== Homo sapiens Pleckstrin-2 (PLEK2) ==

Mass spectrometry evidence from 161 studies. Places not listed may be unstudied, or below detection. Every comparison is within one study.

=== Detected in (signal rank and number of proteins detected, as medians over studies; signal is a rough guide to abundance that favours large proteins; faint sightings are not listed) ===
SNU-C5 cells (Homo sapiens with Escherichia coli) | no. 990 of 9100 (1 study)
SNU-C5 cells | no. 1000 of 8000 (1 study)
intestinal epithelial cell monolayers | no. 1000 of 5500 (1 study)
limbal epithelial stem cells | no. 970 of 4100 (1 study)
DKFZ-BT40 cells | no. 1200 of 5600 (1 study)
epidermal keratinocytes | no. 660 of 1300 (1 study)
urothelial cells (Homo sapiens with BK polyomavirus) | no. 1600 of 7500 (1 study)
KM12SM cells | no. 1500 of 6700 (1 study)
urothelial cells | no. 1700 of 7500 (1 study)
DKFZ-BT66 cells | no. 1500 of 5700 (1 study)
KM12C cells | no. 1700 of 6800 (1 study)
enteroids | no. 1700 of 6300 (1 study)
N/TERT keratinocytes | no. 1500 of 4700 (1 study)
LS180 cells | no. 2300 of 11000 (1 study)
KM12L4a cells | no. 1700 of 5600 (1 study)
keratinocytes | no. 1500 of 4100 (4 studies, 1100 to 2100)
bone marrow reticulocytes | no. 1000 of 1700 (1 study)
OKF6/TERT1 cells | no. 1600 of 4100 (1 study)
bronchial epithelial cells | no. 1900 of 5500 (1 study)
HUVEC-CS cells | no. 2000 of 5900 (1 study)
colorectal cancer organoids | no. 2100 of 6300 (2 studies, 1000 to 3200)
LS174T cells | no. 2100 of 6000 (1 study)
NCI-H660 cells | no. 2700 of 9500 (1 study)
fibroblasts | no. 2400 of 7600 (1 study)
HPAC cells | no. 2200 of 6100 (1 study)
HBEC3-KT cells | no. 2000 of 4600 (1 study)
SW1990 cells | no. 2400 of 7000 (1 study)
PSN1 cells | no. 2800 of 8900 (1 study)
urothelial tumor cells | no. 1800 of 3700 (1 study)
bronchial epithelial cells (Homo sapiens with Severe acute respiratory syndrome coronavirus 2) | no. 2200 of 5400 (1 study)
bronchial epithelial cells (Homo sapiens with Severe acute respiratory syndrome-related coronavirus) | no. 2300 of 5400 (1 study)
NCI-H1568 cells | no. 2700 of 7200 (1 study)
HaCaT cells (Homo sapiens with Human alphaherpesvirus 1) | no. 2500 of 5800 (1 study)
SCaBER cells | no. 2400 of 5400 (1 study)
KM12 cells | no. 2500 of 5500 (2 studies, 2000 to 2900)
HGEK-16 gingival keratinocytes (Homo sapiens with Aggregatibacter aphrophilus with Aggregatibacter actinomycetemcomitans) | no. 2000 of 3300 (1 study)
cultured breast cell line | no. 2900 of 6900 (1 study)
HGEK-16 gingival keratinocytes (Homo sapiens with Aggregatibacter aphrophilus) | no. 2000 of 3300 (1 study)
HGEK-16 gingival keratinocytes (Homo sapiens with Aggregatibacter actinomycetemcomitans) | no. 2000 of 3300 (1 study)
hematopoietic stem cells | no. 2100 of 3500 (1 study)
N/TERT-1 keratinocytes | no. 2900 of 6900 (1 study)
SW1463 cells | no. 3300 of 8600 (1 study)
colon organoids | no. 3000 of 7500 (1 study)
143B cells | no. 2400 of 4500 (1 study)
iPSC-derived macrophages | no. 3000 of 7200 (2 studies, 2800 to 3300)
SCC-25 cells | no. 2100 of 3300 (1 study)
NCI-H1975 cells | no. 3200 of 7900 (1 study)
SiHa cells (Homo sapiens with Human papillomavirus type 16) | no. 2300 of 3900 (1 study)
RKO cells | no. 3100 of 7000 (5 studies, 2100 to 4300)
EGI-1 cells | no. 2800 of 5800 (1 study)
HGEK-16 gingival keratinocytes | no. 2100 of 3100 (1 study)
patient-derived tumoroids | no. 3000 of 6600 (1 study)
Caco-2 cells | no. 2800 of 5700 (4 studies, 1200 to 5000)
LM2 cells | no. 3200 of 7400 (1 study)
HPAF-II cells | no. 2600 of 4900 (1 study)
urothelial tumoroids | no. 2300 of 3800 (1 study)
GP2d cells | no. 3100 of 6200 (1 study)
OECM-1 cells | no. 3200 of 6700 (1 study)
BT40 cells | no. 2700 of 4600 (1 study)
AsPC-1 cells | no. 3200 of 6700 (1 study)
pancreatic cancer cells | no. 3100 of 6300 (1 study)
renal proximal tubular epithelial cells (Homo sapiens with BK polyomavirus) | no. 3500 of 7500 (1 study)
SW480 cells | no. 3700 of 8200 (4 studies, 1100 to 3900)
A549 cells | no. 3600 of 8000 (3 studies, 2400 to 6500)
renal proximal tubular epithelial cells | no. 3500 of 7500 (1 study)
U2OS cells | no. 3500 of 7500 (8 studies, middle half 2400 to 4400)
esophagus | no. 2400 of 3400 (1 study)
organotypic epidermis | no. 3300 of 6700 (1 study)
intracellular in epithelial cells (Pseudomonas aeruginosa with Homo sapiens) | no. 2700 of 4200 (1 study)
OE33 cells | no. 3000 of 5500 (1 study)
gastric cancer cell lines | no. 3600 of 7500 (1 study)
NCI-H2030 cells | no. 2900 of 5000 (1 study)
intestinal organoid monolayers (Homo sapiens with microbial community) | no. 3300 of 6300 (1 study)
mammary epithelial and breast cancer cell lines | no. 2700 of 4300 (1 study)
NCI-H292 cells | no. 3200 of 6000 (1 study)
LNCaP cells | no. 3400 of 6300 (1 study)
jejunal enteroids | no. 3600 of 6700 (1 study)
KYSE-270 cells | no. 4000 of 8300 (1 study)
SU.86.86 cells | no. 4000 of 7900 (1 study)
Calu-3 cells (Homo sapiens with Severe acute respiratory syndrome coronavirus 2) | no. 3800 of 7400 (2 studies, 2800 to 4900)
SW620 cells | no. 3700 of 6800 (3 studies, 3700 to 4000)
HaCaT cells | no. 4100 of 8400 (3 studies, 2500 to 6400)
Panc 10.05 cells | no. 3400 of 5500 (1 study)
LS1034 cells | no. 4100 of 7900 (1 study)
MCF10A cells | no. 4000 of 7400 (3 studies, 2100 to 5300)
OVCAR-8 cells | no. 3800 of 6600 (1 study)
SUM159PT cells | no. 3500 of 5500 (3 studies, 2900 to 3500)
T24 cells | no. 4100 of 7700 (2 studies, 2800 to 5500)
AGS cells | no. 3400 of 5300 (3 studies, 2600 to 4500)
PC-3 cells | no. 4200 of 7600 (3 studies, 3700 to 4600)
HCT116 cells | no. 4100 of 7200 (13 studies, middle half 3500 to 4800)
kidney tubular epithelial cells | no. 4600 of 9200 (1 study)
A431 cells | no. 4300 of 7900 (1 study)
skin organoid epidermis | no. 4100 of 7100 (1 study)
transplanted colon organoids | no. 4000 of 6700 (1 study)
head and neck squamous cell carcinoma tumor | no. 4700 of 9200 (1 study)
Caco-2 cells (Homo sapiens with Severe acute respiratory syndrome coronavirus 2) | no. 3900 of 5900 (2 studies, 2700 to 5100)
EBC-1 cells | no. 4300 of 7100 (1 study)
SKOV3-IP1 cells | no. 4100 of 6300 (1 study)
lung tumor | no. 4300 of 6800 (2 studies, 4000 to 4600)
HEK293 cells | no. 4500 of 7500 (2 studies, 2200 to 6800)
HT-29 cells | no. 4500 of 7500 (5 studies, 2200 to 5500)
luminal progenitor cells | no. 4000 of 5800 (1 study)
jejunal mucosa | no. 4400 of 6400 (1 study)
MDA-MB-468 cells | no. 5700 of 11000 (1 study)
colorectal tumor | no. 5500 of 10000 (1 study)
bone marrow mesenchymal stem cells | no. 4600 of 7100 (1 study)
Huh7 cells | no. 4700 of 7200 (1 study)
Calu-3 cells | no. 4900 of 7400 (1 study)
metastatic pancreatic ductal adenocarcinoma tumor | no. 4700 of 7000 (1 study)
MDA-MB-231 cells | no. 5000 of 7700 (3 studies, 3600 to 6400)
giant cell tumor of bone cells | no. 4900 of 7000 (1 study)
DLD-1 cells | no. 5600 of 9300 (2 studies, 5300 to 5900)
LPS141 cells | no. 5500 of 8200 (1 study)
1321N1 cells | no. 6500 of 11000 (1 study)
MIA PaCa-2 cells | no. 5900 of 8600 (1 study)
embryoid bodies | no. 6000 of 8900 (1 study)
SK-MEL-28 cells | no. 7500 of 11000 (1 study)

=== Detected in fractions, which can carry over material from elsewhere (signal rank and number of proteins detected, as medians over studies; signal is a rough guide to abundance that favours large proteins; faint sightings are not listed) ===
PC-3 cells, membranes | no. 1000 of 4600 (1 study)
U2OS cells, mitochondrial membranes | no. 960 of 3600 (1 study)

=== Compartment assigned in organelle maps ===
plasma membrane (UniProt gives cell projection and lamellipodium membrane) | U2OS cells

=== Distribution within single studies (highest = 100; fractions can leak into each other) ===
stomach cancer cell lines 100, thyroid cancer cells 49, pancreas cancer cell lines 46, upper aerodigestive tract cancer cell lines 40, down to central nervous system cancer cell lines 5
HCC1937 cells 100, HCC70 cells 55, HCC1954 cells 42, LCC2 cells 41, down to MCF7 cells 21
SUM149PT cells 100, BT-20 cells 57, HCC38 cells 54, HCC1143 cells 49, down to CAL-51 cells 14
HCC1937 cells 100, MDA-MB-231 cells 95, MDA-MB-468 cells 84, SUM185PE cells 58, down to HCC1599 cells 34
RKO cells 100, HT-29 cells 93, induced pluripotent stem cells 15
SU.86.86 cells 100, KYSE-270 cells 99, COR-L24 cells 33
U2OS cells 100, HCT116 cells 91, HEK293T cells 10, RPE1 cells 9
NCI-H1975 cells 100, A431 cells 52, LPS141 cells 28, MCF7 cells 11
HPAC cells 100, SW1990 cells 77, AsPC-1 cells 52, Panc 10.05 cells 38
bone marrow reticulocytes 100, reticulocytes 30

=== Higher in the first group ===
human bone marrow reticulocytes vs human circulating reticulocytes isolated from peripheral blood; bone marrow (immature) reticulocytes vs circulating reticulocytes: 3.1x (n=4)
cultured human cells (FamC set); Torin vs DMSO: 1.3x (n=4)
embryoid bodies differentiated from human HS980 embryonic stem cells vs human HS980 embryonic stem cells; embryoid body differentiation vs undifferentiated stem cells: 1.7x (n=3)
FACS-sorted erythroid cells from in vitro differentiation of human CD34+ hematopoietic stem and progenitor cells; orthochromatic stage vs polychromatophilic stage: 1.9x (n=4)
patient-derived GNS166 glioma stem cells cultured as adherent neural stem cell cultures; 5 µM FRB44 vs untreated: quantified only in FRB44 (n=4)
human HCT116 colorectal cancer cells; BRG1 knockout after 8 months vs early time point: 1.9x (n=2)
human HMC3 microglial cells; Torin2 (24 h) vs DMSO: 2.5x (n=3)
human JMSU1 bladder cancer cells; erdafitinib-resistant vs parental: 1.9x (n=3)
membrane proteins from human lung adenocarcinoma cell lines; CL1-5 cell line vs CL1-0 cell line: quantified only in CL1-5 (n=3)
human MCF-7 breast cancer cells; FGF2 (24 h) vs control: quantified only in FGF2 24 h (n=3)
human MCF-7 breast cancer cells; FGF4 (24 h) vs control: quantified only in FGF4 24 h (n=3)
human MCF7 breast cancer cells; long-term estrogen-deprived (LTED) vs parental, both serum-starved and unstimulated: 4.2x (n=3)
human NCI-H1975 lung carcinoma cells; TGF-beta (24 h) vs unstimulated: 4.2x (n=3)
human SKOV3-IP1 ovarian cancer cells; 500 nM decitabine vs untreated: 2.3x (n=3)
human SW1222 colorectal cancer cells; hypoxia vs normoxia, both at pH 6.4: 1.8x (n=3)
chromatin fraction of human U2OS cells; H2O2 (5 min) vs untreated: 3x (n=4)
chromatin fraction of human U2OS cells; H2O2 (20 min) vs untreated: 2.1x (n=4)

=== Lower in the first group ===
primary normal human bronchial epithelial cells (NHBE) grown in culture; DZNep vs vehicle, mock-infected: 1.5x (n=6)
primary human intrahepatic cholangiocytes grown in culture; 3 µM Compound X (18 h) vs DMSO vehicle: 1.7x (n=3)
colorectal cancer patient-derived organoid cells expanded in culture; interferon gamma (600 ng/ml, 48 h) vs DMSO vehicle control: 1.6x (n=3)
primary human coronary artery endothelial cells cultured for 7 days; 1% O2 vs 20% O2 for 7 days: 1.9x (n=5)
human HCC827 lung adenocarcinoma cells; gefitinib-resistant HCC827/GR vs parental HCC827: quantified only in HCC827 parental (n=3)
human HT-29 colorectal adenocarcinoma cells; 25 µM mitragynine (24 h) vs DMSO vehicle: 1.5x (n=5)
human HT-29 colorectal adenocarcinoma cells; 50 µM mitragynine (24 h) vs DMSO vehicle: 1.6x (n=5)
proliferative early-passage human IMR90 lung fibroblasts; DMAG-17 (3 days) vs untreated: quantified only in untreated (n=3)
proliferative early-passage human IMR90 lung fibroblasts; serum starvation (0.01% FBS, 1 day) vs complete medium: quantified only in untreated (n=3)
human jejunal enteroids derived from adult stem cells; basal-out suspension culture vs Matrigel culture, both in differentiation medium for 6 days: 2.2x (n=4)
human MDA-MB-231 breast cancer cells; palbociclib (7 days) vs DMSO, in serum-containing medium: 1.5x (n=2)
human NCI-H1944 lung adenocarcinoma cells; IFN-γ (48 h) vs no IFN-γ, both with negative control siRNA: 1.3x (n=3)
human NCI-H1944 lung adenocarcinoma cells; IFN-γ (48 h) vs no IFN-γ, both with PTP4A1 siRNA: 1.7x (n=3)
human OE33 oesophageal adenocarcinoma cells; radioresistant OE33R vs parental radiosensitive OE33P: 1.5x (n=4)
human OMM2.5 uveal melanoma cells expressing Cas9 with a doxycycline-inducible CDS2 sgRNA; doxycycline-induced CDS2 knockout vs DMSO vehicle: 1.5x (n=3)
human PANC-1 pancreatic cancer cells; RMC-7977 (24 h) vs DMSO: 2.5x (n=3)
human PANC-1 pancreatic cancer cells; RMC-7977 (168 h) vs DMSO: 2.2x (n=3)
human PaTu-8902 pancreatic cancer cells; 5 uM brequinar (24 h) vs DMSO: 1.4x (n=3)
human PC3 cells; compound T (48 h) vs DMSO: 1.5x (n=3)

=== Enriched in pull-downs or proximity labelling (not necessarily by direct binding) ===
streptavidin pull-downs from human 16HBE bronchial epithelial cells; CAR-BirA BioID vs control construct: 43x (n=4)
streptavidin pull-downs from a human pancreatic cell line (KP4, Suit-2 or h6c7) expressing BirA* constructs; BirA*-KRasG12V pull-down vs BirA* alone, cells on plastic dishes: 2.7x (n=3)
streptavidin pull-downs of biotinylated proteins from human RKO cells expressing TurboID-TRIM52 vs streptavidin pull-downs of biotinylated proteins from human RKO cells expressing TurboID-EGFP; TurboID-TRIM52 pull-down vs TurboID-EGFP pull-down, both with epoxomicin: 4.2x (n=3)

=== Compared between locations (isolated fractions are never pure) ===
conditioned medium of human DiFi colorectal cancer cells; exomeres vs extracellular vesicle pellet, 2D culture: quantified only in EV pellet 2D (n=3)
conditioned medium of human DiFi colorectal cancer cells; supermeres vs extracellular vesicle pellet, 2D culture: quantified only in EV pellet 2D (n=3)
conditioned medium of human DiFi colorectal cancer cells grown in a 3D hollow-fiber bioreactor; non-vesicular fraction vs small EVs: quantified only in Small EVs (n=4)
Homo sapiens; HT-29 cells vs iPSCs: 5.1x higher (n=3)
Homo sapiens; ductal organoids vs exocrine tissue: quantified only in Ductal organoids (n=2)
Homo sapiens; RKO cells vs iPSCs: 5.5x higher (n=3)
human SW620 colorectal cancer cells; small extracellular vesicles vs cell lysate: quantified only in SW620 sEV (n=3)
human SW620 colorectal cancer cells; large extracellular vesicles vs cell lysate: quantified only in SW620 lEV (n=3)

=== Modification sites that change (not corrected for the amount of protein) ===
S120 phosphorylation (Q9NYT0): human HCT116 cells; Salmonella infection (30 min) vs uninfected: 4.6x higher (n=3)
S120 phosphorylation (Q9NYT0): human HCT116 cells; Salmonella infection (2 h) vs uninfected: 1.9x higher (n=3)
S120 phosphorylation (Q9NYT0): human HCT116 cells; Salmonella infection for 2 h vs 30 min: 1.7x lower (n=3)
S120 phosphorylation (Q9NYT0): human OVCAR-8 ovarian cancer cells; brigatinib (2.5 µM, 24 h) vs untreated: 1.8x lower (n=3)
Y280 phosphotyrosine (Q9NYT0): orthotopic xenograft tumours of human HPAF-II pancreatic cancer cells in NSG mice; ETC-159 (56 h) vs vehicle: quantified only in ETC-159 56 h (n=5)
Y35 phosphotyrosine (Q9NYT0): orthotopic xenograft tumours of human HPAF-II pancreatic cancer cells in NSG mice; ETC-159 (56 h) vs vehicle: quantified only in vehicle (n=5)